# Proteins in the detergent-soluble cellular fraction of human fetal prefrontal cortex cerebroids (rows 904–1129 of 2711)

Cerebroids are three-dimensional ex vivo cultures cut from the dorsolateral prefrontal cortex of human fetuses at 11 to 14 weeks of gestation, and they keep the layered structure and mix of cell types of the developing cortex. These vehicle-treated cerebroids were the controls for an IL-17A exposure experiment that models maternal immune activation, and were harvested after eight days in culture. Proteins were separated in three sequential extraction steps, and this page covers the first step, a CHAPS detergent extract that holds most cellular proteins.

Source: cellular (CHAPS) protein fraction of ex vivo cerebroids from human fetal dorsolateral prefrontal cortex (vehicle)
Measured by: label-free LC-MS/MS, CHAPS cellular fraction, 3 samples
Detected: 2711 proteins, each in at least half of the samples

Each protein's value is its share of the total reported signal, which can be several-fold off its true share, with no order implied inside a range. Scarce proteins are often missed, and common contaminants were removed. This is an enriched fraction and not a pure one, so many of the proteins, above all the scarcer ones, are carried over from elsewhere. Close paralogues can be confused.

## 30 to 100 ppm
symbol,protein_id,name,known_location
ACO1,P21399,Cytoplasmic aconitate hydratase,cytoplasm and cytosol
ADAR,P55265,Double-stranded RNA-specific adenosine deaminase,cytoplasm and nucleus
AGAP3,Q96P47,"Arf-GAP with GTPase, ANK repeat and PH domain-containing protein 3",cytoplasm
AHCYL2,Q96HN2,Adenosylhomocysteinase 3,cytoplasm and microsome
AIFM1,O95831,"Apoptosis-inducing factor 1, mitochondrial",mitochondrion and cytoplasm
AIMP2,Q13155,Aminoacyl tRNA synthase complex-interacting multifunctional protein 2,cytoplasm and cytosol
AKR7A2,O43488,Aflatoxin B1 aldehyde reductase member 2,mitochondrion and Golgi
AMPD2,Q01433,AMP deaminase 2,
AP2A2,O94973,AP-2 complex subunit alpha-2,cell membrane and membrane
AP3D1,O14617,AP-3 complex subunit delta-1,cytoplasm and Golgi
APRT,P07741,Adenine phosphoribosyltransferase,cytoplasm
ARF4,P18085,ADP-ribosylation factor 4,Golgi and membrane
ARHGAP1,Q07960,Rho GTPase-activating protein 1,cytoplasm
ARL2,P36404,ADP-ribosylation factor-like protein 2,mitochondrion and cytoplasm
ATP1B1,P05026,Sodium/potassium-transporting ATPase subunit beta-1,cell membrane and apical cell membrane
ATP1B3,P54709,Sodium/potassium-transporting ATPase subunit beta-3,apical cell membrane and basolateral cell membrane
ATP5F1D,P30049,"ATP synthase F(1) complex subunit delta, mitochondrial",mitochondrion
ATP5MG,O75964,"ATP synthase F(0) complex subunit g, mitochondrial",mitochondrion
ATP6V1H,Q9UI12,V-type proton ATPase subunit H,cytoplasmic vesicle and clathrin-coated vesicle membrane
BANF1,O75531,Barrier-to-autointegration factor,nucleus and chromosome
BLMH,Q13867,Bleomycin hydrolase,cytoplasm and cytoplasmic granule
BZW2,Q9Y6E2,eIF5-mimic protein 1,cytoplasm
CAPN1,P07384,Calpain-1 catalytic subunit,cytoplasm and cell membrane
CAPNS1,A0A0C4DGQ5,Calpain small subunit 1,
CASK,O14936,Peripheral plasma membrane protein CASK,nucleus and cytoplasm
CDC5L,Q99459,Cell division cycle 5-like protein,nucleus and cytoplasm
CFDP1,Q9UEE9,Craniofacial development protein 1,chromosome and centromere
CFL2,Q9Y281,Cofilin-2,nucleus and cytoplasm
CHD3,Q12873,Chromodomain-helicase-DNA-binding protein 3,nucleus and pml body
CHMP4B,Q9H444,Charged multivesicular body protein 4b,cytoplasm and cytosol
CKM,P06732,Creatine kinase M-type,cytoplasm
CLASP1,F8WA11,CLIP-associating protein 1,
CLNS1A,P54105,Methylosome subunit pICln,cytoplasm and cytosol
CLU,P10909,Clusterin,secreted and cytoplasm
CNP,P09543,"2',3'-cyclic-nucleotide 3'-phosphodiesterase",membrane and melanosome
CNTFR,P26992,Ciliary neurotrophic factor receptor subunit alpha,cell membrane
COPS4,D6RFN0,COP9 signalosome complex subunit 4,
COPS6,Q7L5N1,COP9 signalosome complex subunit 6,nucleus and cytoplasm
CORO7,P57737,Coronin-7,Golgi and cytoplasmic vesicle
COX4I1,P13073,"Cytochrome c oxidase subunit 4 isoform 1, mitochondrial",mitochondrion
CRIP2,P52943,Cysteine-rich protein 2,
CTPS1,P17812,CTP synthase 1,cytoplasm and cytosol
CTSB,P07858,Cathepsin B,lysosome and melanosome
CUL3,Q13618,Cullin-3,nucleus and Golgi
CUTA,O60888,Protein CutA,
CXADR,P78310,Coxsackievirus and adenovirus receptor,cell membrane and basolateral cell membrane
CYC1,P08574,"Cytochrome c1, heme protein, mitochondrial",mitochondrion
DCC,P43146,Netrin receptor DCC,membrane
DCTPP1,Q9H773,dCTP pyrophosphatase 1,mitochondrion and nucleus
DCXR,Q7Z4W1,L-xylulose reductase,membrane
DDT,B5MC82,D-dopachrome decarboxylase,
DDX42,Q86XP3,ATP-dependent RNA helicase DDX42,cytoplasm and nucleus
DDX46,A0A0C4DG89,Probable ATP-dependent RNA helicase DDX46,
DENR,O43583,Density-regulated protein,cytoplasm
DIABLO,Q9NR28,Diablo IAP-binding mitochondrial protein,mitochondrion and cytoplasm
DLAT,P10515,"Dihydrolipoyllysine-residue acetyltransferase component of pyruvate dehydrogenase complex, mitochondrial",mitochondrion
DLGAP4,Q9Y2H0,Disks large-associated protein 4,membrane
DNAJA1,P31689,DnaJ homolog subfamily A member 1,membrane and cytoplasm
DNM1,Q05193,Dynamin-1,cell membrane and membrane
DPP3,G3V180,Dipeptidyl peptidase 3,
DPY30,Q9C005,Protein dpy-30 homolog,nucleus and Golgi
DUSP3,P51452,Dual specificity protein phosphatase 3,nucleus and cytoplasm
DYNLT1,P63172,Dynein light chain Tctex-type 1,Golgi and cytoplasm
EFNB1,P98172,Ephrin-B1,cell membrane and membrane raft
EIF3E,P60228,Eukaryotic translation initiation factor 3 subunit E,cytoplasm and nucleus
EIF3L,B0QY89,Eukaryotic translation initiation factor 3 subunit L,
EIF4G1,Q04637,Eukaryotic translation initiation factor 4 gamma 1,cytoplasm and nucleus
EML1,O00423,Echinoderm microtubule-associated protein-like 1,cytoplasm and perinuclear region
EPB41L1,Q9H4G0,Band 4.1-like protein 1,cytoplasm and cytoskeleton
EPHA5,B7ZKJ3,EPH receptor A5,
ETF1,P62495,Eukaryotic peptide chain release factor subunit 1,cytoplasm
ETFA,P13804,"Electron transfer flavoprotein subunit alpha, mitochondrial",mitochondrion
F8W031,F8W031,DUF3456 domain-containing protein,
FAM98B,Q52LJ0,Protein FAM98B,nucleus and cytoplasm
FAU,E9PR30,40S ribosomal protein S30,
FLOT2,Q14254,Flotillin-2,cell membrane and membrane
FTO,A0A1B0GVH5,Alpha-ketoglutarate-dependent dioxygenase FTO,
FYN,P06241,Tyrosine-protein kinase Fyn,cytoplasm and nucleus
GLRX3,O76003,Glutaredoxin-3,cytoplasm and cytosol
GMPS,P49915,GMP synthase [glutamine-hydrolyzing],cytoplasm and cytosol
GNAI1,P63096,Guanine nucleotide-binding protein G(i) subunit alpha-1,nucleus and cytoplasm
GNAI3,P08754,Guanine nucleotide-binding protein G(i) subunit alpha-3,cytoplasm and cell membrane
GNB2,P62879,Guanine nucleotide-binding protein G(I)/G(S)/G(T) subunit beta-2,cytoplasm and perinuclear region
GNL1,P36915,Guanine nucleotide-binding protein-like 1,
GPC1,P35052,Glypican-1,cell membrane and endosome
GPC2,Q8N158,Glypican-2,cell membrane and secreted
GPD1L,Q8N335,Glycerol-3-phosphate dehydrogenase 1-like protein,cytoplasm
GPS1,Q13098,COP9 signalosome complex subunit 1,cytoplasm and nucleus
GPX1,P07203,Glutathione peroxidase 1,cytoplasm and mitochondrion
GPX4,K7EJ20,Glutathione peroxidase,
GSK3B,P49841,Glycogen synthase kinase-3 beta,cytoplasm and nucleus
GSTA4,O15217,Glutathione S-transferase A4,cytoplasm
HACD3,Q9P035,Very-long-chain (3R)-3-hydroxyacyl-CoA dehydratase 3,endoplasmic reticulum
HADHB,P55084,"Trifunctional enzyme subunit beta, mitochondrial",mitochondrion and endoplasmic reticulum
HBB,P68871,Hemoglobin subunit beta,
HDLBP,A0A024R4E5,"High density lipoprotein binding protein (Vigilin), isoform CRA_a",
HMGN5,P82970,High mobility group nucleosome-binding domain-containing protein 5,nucleus
HPCAL1,P37235,Hippocalcin-like protein 1,membrane
HPRT1,P00492,Hypoxanthine-guanine phosphoribosyltransferase,cytoplasm
HSD17B4,P51659,Peroxisomal multifunctional enzyme type 2,peroxisome
HSDL1,Q3SXM5,Inactive hydroxysteroid dehydrogenase-like protein 1,mitochondrion
IDI1,Q13907,Isopentenyl-diphosphate Delta-isomerase 1,peroxisome
IGFBPL1,Q8WX77,Insulin-like growth factor-binding protein-like 1,secreted
IMPA1,P29218,Inositol monophosphatase 1,cytoplasm
ITGB1,P05556,Integrin beta-1,cell membrane and cell projection
KDM1A,O60341,Lysine-specific histone demethylase 1A,nucleus and chromosome
KPNA4,O00629,Importin subunit alpha-3,cytoplasm and nucleus
KTN1,Q86UP2,Kinectin,endoplasmic reticulum
L7N2F9,L7N2F9,V-SNARE coiled-coil homology domain-containing protein,
LAP3,P28838,Cytosol aminopeptidase,cytoplasm
LETM1,O95202,Mitochondrial proton/calcium exchanger protein,mitochondrion
LIMCH1,Q9UPQ0,LIM and calponin homology domains-containing protein 1,cytoplasm and cytoskeleton
LMAN2,Q12907,Vesicular integral-membrane protein VIP36,endoplasmic reticulum and Golgi
LONP1,K7EKE6,"Lon protease homolog, mitochondrial",
LRP1,Q07954,Prolow-density lipoprotein receptor-related protein 1,cell membrane and membrane
LTA4H,P09960,Leukotriene A-4 hydrolase,cytoplasm
MCM5,P33992,DNA replication licensing factor MCM5,nucleus and chromosome
MCM6,Q14566,DNA replication licensing factor MCM6,nucleus and chromosome
MPST,P25325,3-mercaptopyruvate sulfurtransferase,cytoplasm and mitochondrion
MTA2,O94776,Metastasis-associated protein MTA2,nucleus
MTCH2,Q9Y6C9,Mitochondrial carrier homolog 2,mitochondrion
MYO18A,Q92614,Unconventional myosin-XVIIIa,Golgi and cytoplasm
NAMPT,P43490,Nicotinamide phosphoribosyltransferase,nucleus and cytoplasm
NANS,Q9NR45,N-acetylneuraminate-9-phosphate synthase,
NCDN,Q9UBB6,Neurochondrin,cytoplasm and cytosol
NEFM,P07197,Neurofilament medium polypeptide,cytoplasm and cytoskeleton
NFASC,O94856,Neurofascin,cell membrane and cell junction
NOP58,Q9Y2X3,Nucleolar protein 58,nucleus and nucleolus
NOVA2,Q9UNW9,RNA-binding protein Nova-2,nucleus
NUCB1,Q02818,Nucleobindin-1,Golgi and cytoplasm
NUDT1,P36639,Oxidized purine nucleoside triphosphate hydrolase,cytoplasm and cytosol
NUDT11,Q96G61,Diphosphoinositol polyphosphate phosphohydrolase 3-beta,cytoplasm
OGDH,Q02218,2-oxoglutarate dehydrogenase complex component E1,mitochondrion and nucleus
OXCT1,P55809,"Succinyl-CoA:3-ketoacid coenzyme A transferase 1, mitochondrial",mitochondrion
PCNA,P12004,Proliferating cell nuclear antigen,nucleus
PCYOX1,Q9UHG3,Prenylcysteine oxidase 1,lysosome
PCYT1A,C9JEJ2,Choline-phosphate cytidylyltransferase A,
PDCD6IP,Q8WUM4,Programmed cell death 6-interacting protein,cytoplasm and cytosol
PDHA1,P08559,"Pyruvate dehydrogenase E1 component subunit alpha, somatic form, mitochondrial",mitochondrion
PEPD,P12955,Xaa-Pro dipeptidase,
PFDN6,O15212,Prefoldin subunit 6,
PGRMC2,O15173,Membrane-associated progesterone receptor component 2,membrane and nucleus
PHIP,Q8WWQ0,PH-interacting protein,nucleus
PIP4K2B,P78356,Phosphatidylinositol 5-phosphate 4-kinase type-2 beta,endoplasmic reticulum and cell membrane
PITPNB,A0A0A0MSW4,Phosphatidylinositol transfer protein beta isoform,
PLCG1,P19174,"1-phosphatidylinositol 4,5-bisphosphate phosphodiesterase gamma-1",cell projection and lamellipodium
PLPBP,O94903,Pyridoxal phosphate homeostasis protein,
POR,P16435,NADPH--cytochrome P450 reductase,endoplasmic reticulum
POTEE,Q6S8J3,POTE ankyrin domain family member E,
PPAT,Q06203,Amidophosphoribosyltransferase,
PPM1G,O15355,Protein phosphatase 1G,cytoplasm and membrane
PPME1,Q9Y570,Protein phosphatase methylesterase 1,
PPP2R5D,Q14738,Serine/threonine-protein phosphatase 2A 56 kDa regulatory subunit delta isoform,cytoplasm and nucleus
PRKAR2A,P13861,cAMP-dependent protein kinase type II-alpha regulatory subunit,cytoplasm and cell membrane
PRKCA,P17252,Protein kinase C alpha type,cytoplasm and cell membrane
PRMT5,O14744,Protein arginine N-methyltransferase 5,cytoplasm and nucleus
PRPF6,O94906,Pre-mRNA-processing factor 6,nucleus and nucleoplasm
PSMD10,O75832,26S proteasome non-ATPase regulatory subunit 10,cytoplasm and nucleus
PSME1,Q06323,Proteasome activator complex subunit 1,
PSPH,P78330,Phosphoserine phosphatase,cytoplasm and cytosol
PTBP1,A0A0U1RRM4,Polypyrimidine tract-binding protein 1,
RAB6B,Q9NRW1,Ras-related protein Rab-6B,Golgi and endoplasmic reticulum
RAB8A,P61006,Ras-related protein Rab-8A,cell membrane and Golgi
RAB8B,Q92930,Ras-related protein Rab-8B,cell membrane and cytoplasmic vesicle
RABGAP1,Q9Y3P9,Rab GTPase-activating protein 1,cytoplasm and cytosol
RARS1,P54136,"Arginine--tRNA ligase, cytoplasmic",cytoplasm and cytosol
RBBP7,Q16576,Histone-binding protein RBBP7,nucleus
RBM14,Q96PK6,RNA-binding protein 14,nucleus and nucleolus
RBM8A,Q9Y5S9,RNA-binding protein 8A,nucleus and cytoplasm
RPL23,P62829,Large ribosomal subunit protein uL14,cytoplasm
RPL27A,P46776,Large ribosomal subunit protein uL15,cytoplasm
RPL35A,P18077,Large ribosomal subunit protein eL33,cytoplasm
RPL36,Q9Y3U8,Large ribosomal subunit protein eL36,cytoplasm and cytosol
RPS15,K7ELC2,40S ribosomal protein S15,
RPS17,P08708,Small ribosomal subunit protein eS17,cytoplasm and nucleus
RTN3,O95197,Reticulon-3,endoplasmic reticulum and Golgi
SAP18,O00422,Histone deacetylase complex subunit SAP18,nucleus and cytoplasm
SART3,Q15020,"Spliceosome associated factor 3, U4/U6 recycling protein",nucleus and nucleoplasm
SBF1,O95248,Myotubularin-related protein 5,cytoplasm and perinuclear region
SDHA,P31040,"Succinate dehydrogenase [ubiquinone] flavoprotein subunit, mitochondrial",mitochondrion
SEC31A,D6REX3,Protein transport protein Sec31A,
SFRP1,Q8N474,Secreted frizzled-related protein 1,secreted
SFXN3,A0A1P0AYU5,Sideroflexin,
SLC1A3,P43003,Excitatory amino acid transporter 1,cell membrane
SLC25A1,P53007,"Tricarboxylate transport protein, mitochondrial",mitochondrion
SLC25A11,Q02978,Mitochondrial 2-oxoglutarate/malate carrier protein,mitochondrion
SLC25A6,P12236,ADP/ATP translocase 3,mitochondrion and membrane
SMC3,Q9UQE7,Structural maintenance of chromosomes protein 3,nucleus and chromosome
SMU1,Q2TAY7,WD40 repeat-containing protein SMU1,cytoplasm and nucleus
SNAP91,O60641,Clathrin coat assembly protein AP180,cell membrane and membrane
SNRPA,P09012,U1 small nuclear ribonucleoprotein A,nucleus
SNRPA1,P09661,U2 small nuclear ribonucleoprotein A',nucleus
SNRPGP15,A8MWD9,Putative small nuclear ribonucleoprotein G-like protein 15,nucleus
SNU13,B1AHD1,NHP2-like protein 1,
SNX12,A0A087X0R6,Sorting nexin-12,
SNX6,A0A0A0MRI2,Sorting nexin,
SRGAP2,O75044,SLIT-ROBO Rho GTPase-activating protein 2,cell membrane and cell projection
SRRT,Q9BXP5,Serrate RNA effector molecule homolog,nucleus and nucleoplasm
SRSF5,Q13243,Serine/arginine-rich splicing factor 5,nucleus
STAM,Q92783,Signal transducing adapter molecule 1,cytoplasm and early endosome membrane
STMN2,Q93045,Stathmin-2,cytoplasm and perinuclear region
STT3A,P46977,Dolichyl-diphosphooligosaccharide--protein glycosyltransferase subunit STT3A,endoplasmic reticulum
STX12,Q86Y82,Syntaxin-12,endosome membrane and Golgi
TAF15,Q92804,TATA-binding protein-associated factor 2N,nucleus and cytoplasm
TLN1,Q9Y490,Talin-1,cell projection and ruffle membrane
TNC,P24821,Tenascin,secreted and extracellular space
TNPO3,Q9Y5L0,Transportin-3,nucleus and cytoplasm
TOMM70,O94826,Mitochondrial import receptor subunit TOM70,mitochondrion
TP53BP1,Q12888,TP53-binding protein 1,nucleus and chromosome
TPM1,H0YK48,Tropomyosin alpha-1 chain,
TPP2,Q5VZU9,Tripeptidyl-peptidase 2,
TRAP1,Q12931,"Heat shock protein 75 kDa, mitochondrial",mitochondrion
TRAPPC3,O43617,Trafficking protein particle complex subunit 3,Golgi and endoplasmic reticulum
TRIO,O75962,Triple functional domain protein,cytoplasm and cell projection
TSG101,Q99816,Tumor susceptibility gene 101 protein,cytoplasm and early endosome membrane
TXNRD1,Q16881,"Thioredoxin reductase 1, cytoplasmic",cytoplasm and nucleus
UBQLN2,Q9UHD9,Ubiquilin-2,cytoplasm and nucleus
UBTF,P17480,Nucleolar transcription factor 1,nucleus and nucleolus
UCHL3,P15374,Ubiquitin carboxyl-terminal hydrolase isozyme L3,cytoplasm
UPF1,Q92900,Regulator of nonsense transcripts 1,cytoplasm and p-body
UQCRFS1,P47985,"Cytochrome b-c1 complex subunit Rieske, mitochondrial",mitochondrion
USO1,O60763,General vesicular transport factor p115,cytoplasm and cytosol
USP14,P54578,Ubiquitin carboxyl-terminal hydrolase 14,cytoplasm and cell membrane
VPS26B,Q4G0F5,Vacuolar protein sorting-associated protein 26B,cytoplasm and membrane
VPS29,Q9UBQ0,Vacuolar protein sorting-associated protein 29,cytoplasm and membrane
ZNF512,Q96ME7,Zinc finger protein 512,nucleus